Title: A8K9T3 cDNA FLJ76467, highly similar to Homo sapiens acyl-CoA synthetase long-chain family member 1 (ACSL1), mRNA, Homo sapiens

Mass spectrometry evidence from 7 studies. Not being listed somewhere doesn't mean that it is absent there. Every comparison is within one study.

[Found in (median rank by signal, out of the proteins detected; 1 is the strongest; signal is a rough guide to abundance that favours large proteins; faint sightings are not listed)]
liver microtissues: no. 42 of 1300 (1 study)
craniopharyngioma: no. 760 of 5300 (1 study)
T2 cells: no. 970 of 4700 (1 study)
gingival fibroblasts (Homo sapiens with Human alphaherpesvirus 1): no. 1200 of 5200 (1 study)
coronary artery smooth muscle cells: no. 1300 of 3600 (2 studies, 960 to 1600)

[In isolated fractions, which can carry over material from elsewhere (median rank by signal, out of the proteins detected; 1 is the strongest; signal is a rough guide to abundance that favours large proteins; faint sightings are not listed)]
monocyte-derived macrophages, cell surface: no. 130 of 890 (1 study)

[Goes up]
HSV-1 infection 36 h vs 0 h [human gingival fibroblasts cultured in vitro]: 1.7-fold (n=3)
HSV-1 infection 48 h vs 0 h [human gingival fibroblasts cultured in vitro]: 1.7-fold (n=3)
HSV-1 infection 72 h vs 0 h [human gingival fibroblasts cultured in vitro]: 2-fold (n=3)